**DAAT, D-amino-acid transaminase, chloroplastic in Arabidopsis thaliana**

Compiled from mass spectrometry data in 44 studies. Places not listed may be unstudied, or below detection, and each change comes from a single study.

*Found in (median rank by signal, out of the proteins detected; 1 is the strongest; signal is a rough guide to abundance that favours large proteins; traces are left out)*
leaf epidermis  rank 960 of 3700 (1 study)
leaf epidermis (Arabidopsis thaliana with Fusarium graminearum)  rank 1100 of 3600 (1 study)
shoot  rank 1300 of 4100 (6 studies, 380 to 2300)
seedling  rank 1400 of 4300 (15 studies, middle half 1100 to 1700)
whole plant  rank 1500 of 4600 (5 studies, 1200 to 3600)
seed  rank 1900 of 7800 (1 study)
leaf  rank 1300 of 3100 (7 studies, 850 to 2700)
rosette  rank 1500 of 3800 (3 studies, 750 to 1500)
root  rank 2100 of 7600 (3 studies, 1400 to 3600)
seedling (Arabidopsis thaliana with Actinacidiphila cocklensis)  rank 1500 of 2400 (1 study)
seedling (Arabidopsis thaliana with Actinacidiphila bryophytorum)  rank 1600 of 2400 (1 study)
cell suspension culture  rank 2300 of 4800 (1 study)
cultured cells  rank 2400 of 5100 (2 studies, 1800 to 3100)

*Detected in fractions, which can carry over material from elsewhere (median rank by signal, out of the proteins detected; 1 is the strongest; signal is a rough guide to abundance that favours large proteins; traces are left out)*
leaf, ammonium sulfate fraction  rank 390 of 1300 (1 study)
cell suspension culture, soluble fraction  rank 1500 of 6000 (1 study)

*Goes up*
simultaneous copper and iron deficiency vs control [rosette leaves of hydroponically grown Arabidopsis thaliana Col-0 plants]: 1.5× (n=4)
24 h white light vs 0 h (etiolated) [whole seedlings of Arabidopsis thaliana Col-0 grown 3 days in the dark]: 2× (n=3)
72 h white light vs 0 h (etiolated) [whole seedlings of Arabidopsis thaliana Col-0 grown 3 days in the dark]: 2.2× (n=3)
96 h white light vs 0 h (etiolated) [whole seedlings of Arabidopsis thaliana Col-0 grown 3 days in the dark]: 2.1× (n=3)
carbon starvation vs control with carbon [Arabidopsis thaliana Col-0 plants]: 1.8× (n=4)
carbon starvation vs control with carbon, in atg8 nine-gene mutant [Arabidopsis thaliana plants]: 1.6× (n=4)

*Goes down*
phosphate vs phosphate-starved [Arabidopsis thaliana suspension cell cultures]: 1.8× (n=4)
phosphite vs phosphate-starved [Arabidopsis thaliana suspension cell cultures]: 1.5× (n=4)
lincomycin vs untreated, in Col-0 [6-day-old Arabidopsis thaliana Col-0 seedlings]: 2.8× (n=3)